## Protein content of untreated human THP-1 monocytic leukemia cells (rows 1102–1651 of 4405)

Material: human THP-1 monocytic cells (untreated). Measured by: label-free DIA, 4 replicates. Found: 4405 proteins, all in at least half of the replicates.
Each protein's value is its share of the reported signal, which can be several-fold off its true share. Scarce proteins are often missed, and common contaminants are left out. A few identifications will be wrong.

1102. RNASET2 — 0.016%
1103. NOLC1 — 0.016%
1104. AFG3L2 — 0.016%
1105. AP1S2 — 0.016%
1106. CSNK2A2 — 0.016%
1107. DST — 0.016%
1108. CUL1 — 0.016%
1109. GLG1 — 0.016%
1110. PCYT1A — 0.016%
1111. ATXN2L — 0.016%
1112. S100A4 — 0.016%
1113. CNPY2 — 0.016%
1114. DCAF6 — 0.016%
1115. MYO18A — 0.016%
1116. MPP1 — 0.016%
1117. NME7 — 0.016%
1118. GOLGA2 — 0.016%
1119. NOMO1 — 0.016%
1120. MYO9B — 0.016%
1121. DHX37 — 0.016%
1122. INTS13 — 0.016%
1123. WDR77 — 0.016%
1124. GPR89A/GPR89B — 0.016%
1125. PSMD1 — 0.016%
1126. SMARCE1 — 0.016%
1127. DHX33 — 0.016%
1128. SLC25A3 — 0.016%
1129. AARS2 — 0.016%
1130. PBK — 0.016%
1131. DNTTIP2 — 0.016%
1132. SCAMP2 — 0.016%
1133. GPAT4 — 0.016%
1134. TMOD3 — 0.016%
1135. CIRBP — 0.016%
1136. YWHAB — 0.016%
1137. PTK2B — 0.016%
1138. BOP1 — 0.016%
1139. NDUFB10 — 0.016%
1140. PRPF6 — 0.016%
1141. CHERP — 0.016%
1142. USP24 — 0.016%
1143. PMPCA — 0.016%
1144. ZNF326 — 0.016%
1145. MEPCE — 0.016%
1146. FAM91A1 — 0.016%
1147. RPL8 — 0.016%
1148. SEC24C — 0.016%
1149. PSMD13 — 0.016%
1150. RAB6A — 0.016%
1151. ALDH7A1 — 0.016%
1152. DYNC1LI2 — 0.015%
1153. NOP14 — 0.015%
1154. NLN — 0.015%
1155. RPIA — 0.015%
1156. GTPBP1 — 0.015%
1157. CIZ1 — 0.015%
1158. EIF4G2 — 0.015%
1159. MTMR14 — 0.015%
1160. RTRAF — 0.015%, found in 3 of 4
1161. CALU — 0.015%
1162. RANBP10 — 0.015%
1163. ALAD — 0.015%
1164. NCF4 — 0.015%
1165. DIABLO — 0.015%
1166. MED12 — 0.015%
1167. BLM — 0.015%
1168. ALDH18A1 — 0.015%
1169. RRAGA — 0.015%
1170. RPP25 — 0.015%
1171. CNOT1 — 0.015%
1172. BCAM — 0.015%
1173. HMG20A — 0.015%
1174. TOP1 — 0.015%
1175. SNAP29 — 0.015%
1176. NIPSNAP2 — 0.015%
1177. TXNDC17 — 0.015%
1178. GIMAP1 — 0.015%
1179. PITPNM1 — 0.015%
1180. HERC1 — 0.015%
1181. TRMT1 — 0.015%
1182. NFKBIL1 — 0.015%, found in 3 of 4
1183. ACBD3 — 0.015%
1184. TRAF2 — 0.015%
1185. CBL — 0.015%
1186. HSPA13 — 0.015%
1187. IPO9 — 0.015%
1188. NSD2 — 0.015%
1189. ACACA — 0.015%
1190. SNRPB2 — 0.015%
1191. PML — 0.015%
1192. HNRNPUL1 — 0.015%
1193. COPS4 — 0.015%
1194. CTNNBL1 — 0.015%
1195. WDR70 — 0.015%
1196. DNAJB1 — 0.015%
1197. MAGEB2 — 0.015%
1198. ATP6V0D1 — 0.015%
1199. PCM1 — 0.015%
1200. POP1 — 0.015%
1201. ACO2 — 0.015%
1202. CSTF3 — 0.015%
1203. NHERF1 — 0.015%
1204. NADSYN1 — 0.015%
1205. NIPSNAP1 — 0.015%
1206. EPB41L3 — 0.015%
1207. MDN1 — 0.015%
1208. CYB5R1 — 0.015%
1209. NUP54 — 0.015%
1210. PLIN2 — 0.015%
1211. TEX2 — 0.015%
1212. SRGAP2 — 0.015%
1213. LTA4H — 0.015%
1214. SACM1L — 0.015%
1215. CDT1 — 0.015%
1216. NRDC — 0.015%
1217. DLGAP5 — 0.015%
1218. TSR1 — 0.015%
1219. FLOT2 — 0.014%
1220. ABR — 0.014%
1221. NUMA1 — 0.014%
1222. DHX38 — 0.014%
1223. DDX49 — 0.014%
1224. MED26 — 0.014%
1225. DBT — 0.014%
1226. ACADS — 0.014%
1227. ACAD9 — 0.014%
1228. ABI1 — 0.014%
1229. UHRF1 — 0.014%
1230. RLF — 0.014%
1231. SLC35B2 — 0.014%
1232. KIF2C — 0.014%
1233. STT3B — 0.014%
1234. CAB39 — 0.014%
1235. SEC63 — 0.014%
1236. SYNE3 — 0.014%
1237. WIPF1 — 0.014%
1238. TSNAX — 0.014%
1239. MRM1 — 0.014%
1240. TSC2 — 0.014%
1241. GLRX3 — 0.014%
1242. UNG — 0.014%
1243. RIC8A — 0.014%
1244. USP32 — 0.014%
1245. GMPPB — 0.014%
1246. DDX50 — 0.014%
1247. NCBP2 — 0.014%
1248. SMAP2 — 0.014%
1249. NDUFB8 — 0.014%
1250. APOBR — 0.014%
1251. FAF1 — 0.014%
1252. SNRNP27 — 0.014%
1253. MYG1 — 0.014%
1254. IMPA1 — 0.014%
1255. HUWE1 — 0.014%
1256. RAP1B/RAP1A — 0.014%
1257. SULT1A1 — 0.014%
1258. GAPVD1 — 0.014%
1259. CC2D1B — 0.014%
1260. GNAI2 — 0.014%
1261. CDK12 — 0.014%
1262. TOE1 — 0.014%
1263. ZC3H11A — 0.014%
1264. MOV10 — 0.014%
1265. GALT — 0.014%
1266. SLC7A1 — 0.014%
1267. KMT2B — 0.014%
1268. INTS1 — 0.014%
1269. MYH14 — 0.014%
1270. GSTK1 — 0.014%
1271. PRMT5 — 0.014%
1272. SPC25 — 0.014%
1273. HACD3 — 0.014%
1274. FKBP4 — 0.014%
1275. SKP1 — 0.014%
1276. ZNF644 — 0.014%, found in 3 of 4
1277. CS — 0.014%
1278. DDX41 — 0.014%
1279. SEPHS1 — 0.014%
1280. RPUSD2 — 0.014%
1281. TXNRD1 — 0.014%
1282. GSE1 — 0.014%
1283. RUFY1 — 0.014%
1284. MPST — 0.014%
1285. CEP63 — 0.014%
1286. PUS7 — 0.014%
1287. CENPC — 0.014%
1288. VCPIP1 — 0.014%
1289. ENSA — 0.014%
1290. BRD1 — 0.014%
1291. USP4 — 0.014%
1292. ILKAP — 0.014%
1293. NUP160 — 0.014%
1294. PRPS2 — 0.014%
1295. CTBP1 — 0.014%
1296. PDCD10 — 0.014%
1297. TSG101 — 0.014%
1298. ACAA1 — 0.014%, found in 3 of 4
1299. FKBP9 — 0.014%
1300. DDX42 — 0.013%
1301. HCK — 0.013%
1302. PDHB — 0.013%
1303. DARS2 — 0.013%
1304. ARHGDIB — 0.013%
1305. TK2 — 0.013%
1306. MRPL19 — 0.013%
1307. PPFIA1 — 0.013%
1308. PPP2R5D — 0.013%
1309. BUD13 — 0.013%
1310. PSMD8 — 0.013%, found in 3 of 4
1311. TASOR — 0.013%
1312. PTPN23 — 0.013%
1313. RFC5 — 0.013%
1314. PDPR — 0.013%
1315. INPPL1 — 0.013%
1316. ATP2B4 — 0.013%
1317. NDUFB9 — 0.013%
1318. RPL3 — 0.013%
1319. FBP1 — 0.013%
1320. ARL3 — 0.013%
1321. FBL — 0.013%
1322. MRPL4 — 0.013%
1323. SCP2 — 0.013%
1324. NCOR1 — 0.013%
1325. XPO5 — 0.013%
1326. ZC3H4 — 0.013%
1327. TBC1D15 — 0.013%
1328. TACC1 — 0.013%
1329. UFD1 — 0.013%
1330. MAD1L1 — 0.013%
1331. PPAT — 0.013%
1332. RAB5A — 0.013%
1333. TXNL1 — 0.013%
1334. GNS — 0.013%
1335. COPS7B — 0.013%
1336. HELZ — 0.013%
1337. PSPH — 0.013%
1338. EPHX1 — 0.013%
1339. DHX30 — 0.013%
1340. EXOSC9 — 0.013%
1341. MRTO4 — 0.013%
1342. IDH1 — 0.013%
1343. MFSD10 — 0.013%, found in 3 of 4
1344. AGPAT2 — 0.013%
1345. PIK3R1 — 0.013%
1346. AAK1 — 0.013%
1347. UBR7 — 0.013%
1348. CAPRIN1 — 0.013%
1349. HEXB — 0.013%
1350. BIRC6 — 0.013%
1351. CYCS — 0.013%
1352. STT3A — 0.013%
1353. RAB11FIP1 — 0.013%
1354. OSGEP — 0.013%
1355. TPP2 — 0.013%
1356. GOLGA7 — 0.013%
1357. ATP6V1B2 — 0.013%
1358. SRSF10 — 0.013%
1359. HPDL — 0.013%
1360. MRPL50 — 0.013%
1361. RRM2 — 0.013%
1362. TTC5 — 0.013%
1363. PIEZO1 — 0.013%
1364. ECPAS — 0.013%
1365. GNL2 — 0.013%
1366. SRC — 0.013%
1367. CNOT2 — 0.013%
1368. TRIM72 — 0.013%
1369. MAD2L1 — 0.013%
1370. FOXRED2 — 0.013%
1371. SDHA — 0.013%
1372. BAG3 — 0.013%
1373. KIFC1 — 0.013%
1374. GRSF1 — 0.013%
1375. KDM2A — 0.013%
1376. NKRF — 0.013%
1377. NENF — 0.013%
1378. KYAT3 — 0.013%
1379. LANCL1 — 0.013%
1380. FANCI — 0.013%
1381. TPX2 — 0.013%
1382. SEC22B — 0.013%
1383. LSM2 — 0.013%
1384. RRP12 — 0.013%
1385. LILRB4 — 0.012%
1386. LRBA — 0.012%
1387. ARHGAP1 — 0.012%
1388. DPM1 — 0.012%
1389. USP5 — 0.012%
1390. SUPT5H — 0.012%
1391. WDR6 — 0.012%
1392. VPS13A — 0.012%
1393. MYOF — 0.012%
1394. KIFAP3 — 0.012%
1395. PTCD3 — 0.012%
1396. ADAM10 — 0.012%
1397. NAT10 — 0.012%
1398. SEPTIN9 — 0.012%
1399. DCXR — 0.012%
1400. MRPS18B — 0.012%
1401. CMTM6 — 0.012%
1402. APMAP — 0.012%
1403. CAPNS1 — 0.012%
1404. COG8 — 0.012%
1405. KIF22 — 0.012%
1406. TUBGCP2 — 0.012%
1407. POLR3D — 0.012%
1408. UBA7 — 0.012%
1409. CARS1 — 0.012%
1410. TMED10 — 0.012%
1411. NMNAT1 — 0.012%
1412. WDR18 — 0.012%
1413. QRICH1 — 0.012%
1414. BNIP1 — 0.012%
1415. SMG7 — 0.012%
1416. PSMC5 — 0.012%
1417. LUC7L — 0.012%
1418. PRPSAP1 — 0.012%
1419. CPNE8 — 0.012%
1420. PDLIM1 — 0.012%
1421. IRF5 — 0.012%
1422. DAP3 — 0.012%
1423. NCOA5 — 0.012%
1424. RANBP2 — 0.012%
1425. MSH2 — 0.012%
1426. ARPC1B — 0.012%
1427. CDK1 — 0.012%
1428. TMUB1 — 0.012%
1429. DDX18 — 0.012%
1430. PI4KA — 0.012%
1431. PTPRE — 0.012%
1432. TXLNA — 0.012%
1433. CIC — 0.012%
1434. ILK — 0.012%
1435. EIF2B4 — 0.012%
1436. TCERG1 — 0.012%
1437. HNRNPC — 0.012%
1438. MAP7D1 — 0.012%
1439. EHHADH — 0.012%
1440. NOB1 — 0.012%
1441. EPHX2 — 0.012%
1442. SART1 — 0.012%
1443. MRPL21 — 0.012%
1444. AP2M1 — 0.012%
1445. PIGK — 0.012%
1446. NAA25 — 0.012%
1447. PMPCB — 0.012%
1448. GALNT2 — 0.012%
1449. ANP32B — 0.012%
1450. PDE12 — 0.012%
1451. IRAK3 — 0.012%
1452. IRS2 — 0.012%
1453. MAN2B2 — 0.012%
1454. MRPL58 — 0.012%
1455. EXOSC4 — 0.012%
1456. OCRL — 0.012%
1457. FAR1 — 0.012%
1458. MRPL15 — 0.012%
1459. IMPDH1 — 0.012%
1460. COPZ1 — 0.012%
1461. ARFGEF1 — 0.012%
1462. GSTM3 — 0.012%
1463. F10 — 0.012%
1464. PCCB — 0.012%
1465. SMARCD2 — 0.012%
1466. TOP2A — 0.012%
1467. GPX7 — 0.012%, found in 2 of 4
1468. FN3KRP — 0.012%
1469. UBAC2 — 0.012%
1470. MBD3 — 0.012%
1471. ARFIP1 — 0.012%
1472. ALDH16A1 — 0.012%
1473. SEC16A — 0.012%
1474. SLC67A1 — 0.012%
1475. VTA1 — 0.012%
1476. HNRNPLL — 0.012%
1477. SMPD4 — 0.012%
1478. RNF20 — 0.012%
1479. NOTCH1 — 0.012%
1480. MYH10 — 0.012%
1481. SCLY — 0.012%
1482. LSG1 — 0.012%
1483. NASP — 0.012%
1484. CIAO2A — 0.012%
1485. ZBTB11 — 0.012%
1486. CISD2 — 0.012%
1487. VDAC3 — 0.012%
1488. RBM34 — 0.012%
1489. RASGRP2 — 0.012%
1490. PAAF1 — 0.012%
1491. LRRC8C — 0.012%
1492. PRKCD — 0.012%
1493. NADK2 — 0.012%
1494. NECAP2 — 0.012%
1495. SUMF2 — 0.012%
1496. NCAPH — 0.012%
1497. DAPK3 — 0.012%
1498. SFSWAP — 0.012%
1499. POLDIP3 — 0.012%
1500. HK1 — 0.012%
1501. NDUFS1 — 0.012%
1502. UBR4 — 0.011%
1503. DHX34 — 0.011%
1504. STX3 — 0.011%
1505. KDM4B — 0.011%
1506. PECAM1 — 0.011%
1507. ATE1 — 0.011%
1508. PFDN4 — 0.011%
1509. VDAC2 — 0.011%
1510. CAND1 — 0.011%
1511. DHX36 — 0.011%
1512. CUX1 — 0.011%
1513. PBXIP1 — 0.011%
1514. VLDLR — 0.011%
1515. VAV1 — 0.011%
1516. EME1 — 0.011%
1517. TFB2M — 0.011%
1518. WDFY4 — 0.011%
1519. STAG1 — 0.011%
1520. PDXDC1 — 0.011%
1521. RPP38 — 0.011%
1522. SMG1 — 0.011%
1523. SMCHD1 — 0.011%
1524. GNE — 0.011%
1525. HLCS — 0.011%
1526. USP10 — 0.011%
1527. PREX1 — 0.011%
1528. MAN2A1 — 0.011%
1529. TM9SF1 — 0.011%
1530. CLINT1 — 0.011%
1531. RAB27A — 0.011%
1532. LACTB2 — 0.011%
1533. PPP1R9B — 0.011%
1534. TRHDE — 0.011%
1535. NUDT3 — 0.011%
1536. TRA2B — 0.011%
1537. KHDRBS1 — 0.011%
1538. RTCB — 0.011%
1539. TMEM131L — 0.011%
1540. GGT1 — 0.011%
1541. METTL1 — 0.011%
1542. MYCBP2 — 0.011%
1543. ZNF512 — 0.011%
1544. SUPT6H — 0.011%
1545. PPP3CB — 0.011%
1546. WBP2 — 0.011%
1547. PDHA1 — 0.011%
1548. GLT8D1 — 0.011%
1549. RNF40 — 0.011%
1550. GLB1 — 0.011%
1551. MMAB — 0.011%
1552. RPL13A — 0.011%
1553. ERO1A — 0.011%
1554. TUT7 — 0.011%
1555. NFU1 — 0.011%
1556. PSMD9 — 0.011%
1557. MPG — 0.011%
1558. U2SURP — 0.011%
1559. SF1 — 0.011%
1560. NUCB1 — 0.011%
1561. CAST — 0.011%
1562. NOPCHAP1 — 0.011%
1563. TLK1 — 0.011%
1564. SLC1A4 — 0.011%
1565. RING1 — 0.011%
1566. NFKB2 — 0.011%
1567. GLIPR2 — 0.011%
1568. SET — 0.011%
1569. POLR2B — 0.011%
1570. TMEM43 — 0.011%
1571. LIMA1 — 0.011%
1572. CCDC6 — 0.011%
1573. TM9SF4 — 0.011%
1574. SF3A3 — 0.011%
1575. PAF1 — 0.011%
1576. FLII — 0.011%
1577. CAPN2 — 0.011%
1578. MOCS3 — 0.011%
1579. UNC45A — 0.011%
1580. TBCC — 0.011%
1581. FKBP8 — 0.011%
1582. ADNP — 0.011%
1583. PUF60 — 0.011%
1584. RET — 0.011%
1585. TONSL — 0.011%
1586. BRAT1 — 0.011%
1587. RAB44 — 0.011%
1588. TIPIN — 0.011%
1589. XYLB — 0.011%
1590. KPNA6 — 0.011%
1591. FAM120A — 0.011%
1592. L3MBTL2 — 0.011%
1593. CDC20 — 0.011%
1594. ATAD2 — 0.011%
1595. SRP68 — 0.011%
1596. EP400 — 0.011%
1597. DNPEP — 0.011%
1598. IK — 0.011%
1599. ITPR1 — 0.011%
1600. PSME1 — 0.011%
1601. FDFT1 — 0.011%
1602. MAPK14 — 0.011%
1603. PHIP — 0.011%
1604. MTCH1 — 0.011%
1605. BLTP2 — 0.011%
1606. BRD2 — 0.011%
1607. PHACTR4 — 0.011%
1608. RAE1 — 0.011%
1609. MEF2C — 0.01%
1610. HSPBP1 — 0.01%
1611. BAZ2A — 0.01%
1612. SPART — 0.01%
1613. PRIM2 — 0.01%
1614. GRAMD1A — 0.01%
1615. OSBP — 0.01%
1616. TFIP11 — 0.01%
1617. ATG3 — 0.01%
1618. UVRAG — 0.01%
1619. SLC27A4 — 0.01%
1620. TMEM33 — 0.01%
1621. STX4 — 0.01%
1622. TDRD7 — 0.01%
1623. ATG2A — 0.01%
1624. STXBP2 — 0.01%
1625. USP7 — 0.01%
1626. CDC34 — 0.01%
1627. EMC2 — 0.01%
1628. ATG13 — 0.01%
1629. NELFE — 0.01%
1630. CCNB2 — 0.01%
1631. PCNP — 0.01%
1632. PRSS12 — 0.01%
1633. ACOT8 — 0.01%
1634. ACAD10 — 0.01%
1635. FCGR1A — 0.01%
1636. CGGBP1 — 0.01%
1637. WAS — 0.01%
1638. PDLIM2 — 0.01%
1639. POLG — 0.01%
1640. RPLP0 — 0.01%
1641. MED24 — 0.01%
1642. SERPINB6 — 0.01%
1643. RSRC2 — 0.01%
1644. BABAM2 — 0.01%
1645. RXRA — 0.01%
1646. FBXO7 — 0.01%
1647. USP42 — 0.01%
1648. SUN2 — 0.01%
1649. NUP133 — 0.01%
1650. PAXX — 0.01%
1651. GNA13 — 0.01%